Title: Saccharomyces cerevisiae Protein BNS1 (BNS1)

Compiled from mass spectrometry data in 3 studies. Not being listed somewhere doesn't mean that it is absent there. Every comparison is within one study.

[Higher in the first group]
* 2 h glycerol at 37°C vs glucose, wild type, in Saccharomyces cerevisiae BY4741 cells: quantified only in WT glycerol (n=4)

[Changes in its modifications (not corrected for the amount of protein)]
* S90 phosphorylation (P50084): rapamycin for 1 h vs untreated, in npr1 deletion cells, in Saccharomyces cerevisiae cells grown in synthetic dextrose complete medium: 1.8x higher (n=3)
* S97 phosphorylation (P50084): rapamycin for 1 h vs untreated, in npr1 deletion cells, in Saccharomyces cerevisiae cells grown in synthetic dextrose complete medium: 2x higher (n=3)
* S97 phosphorylation (P50084): nitrogen starvation vs exponential growth, wild type, in Saccharomyces cerevisiae wild-type cells grown in synthetic dextrose complete medium: 3.2x lower (n=6)